Title: TGGT1_314810 (ribosomal protein RPL7), Toxoplasma gondii [A0A125YUF5]

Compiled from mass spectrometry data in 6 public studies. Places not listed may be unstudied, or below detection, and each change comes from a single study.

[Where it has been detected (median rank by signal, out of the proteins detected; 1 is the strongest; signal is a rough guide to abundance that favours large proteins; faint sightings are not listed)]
  tachyzoites; rank 100 of 4400 (3 studies, 95 to 370)
  cultured cells; rank 120 of 2600 (1 study)

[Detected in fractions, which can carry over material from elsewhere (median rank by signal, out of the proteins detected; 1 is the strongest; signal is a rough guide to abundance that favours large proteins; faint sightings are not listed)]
  tachyzoites, cytoskeleton; rank 34 of 980 (1 study)

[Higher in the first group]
  Toxoplasma gondii infection vs uninfected [cultured human cells]: quantified only in infected (n=6)

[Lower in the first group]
  iron depletion (deferoxamine) vs control [Toxoplasma gondii GT1 tachyzoites purified from infected human foreskin fibroblast cultures]: 1.5x (n=3)